Title: Portal vein plasma metabolites in high-fat-fed male C57BL/6J mice given vancomycin versus plain water

Male C57BL/6J mice on a 60%-fat diet drank plain water or water containing vancomycin at 1 g/L for about 11 weeks. Oral vancomycin stays largely in the gut, where it depletes Gram-positive bacteria. Portal vein plasma, which reflects what the intestine delivers to the liver, was profiled by hydrophilic-interaction LC-MS in positive mode.

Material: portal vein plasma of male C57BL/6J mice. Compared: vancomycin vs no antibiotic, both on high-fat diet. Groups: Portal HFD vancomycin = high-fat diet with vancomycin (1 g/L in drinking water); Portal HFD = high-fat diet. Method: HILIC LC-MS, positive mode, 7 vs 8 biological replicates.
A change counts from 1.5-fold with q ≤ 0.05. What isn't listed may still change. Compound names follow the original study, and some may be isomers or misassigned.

Of 128 compounds compared, 4 were higher and 1 lower in “Portal HFD vancomycin” than in “Portal HFD”.

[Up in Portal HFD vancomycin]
compound,factor
Imidazolepropionic acid,10x
N-Acetylputrescine,7.5x
4-Acetamidobutanoic acid,2.7x
N-Acetyltryptophan,1.6x

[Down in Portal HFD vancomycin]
name,factor
Phenylacetylglycine,6.7x

Phenylacetylglycine, which the host forms from bacterially produced phenylacetate, drops markedly. Imidazolepropionic acid, N-acetylputrescine and 4-acetamidobutanoic acid increase.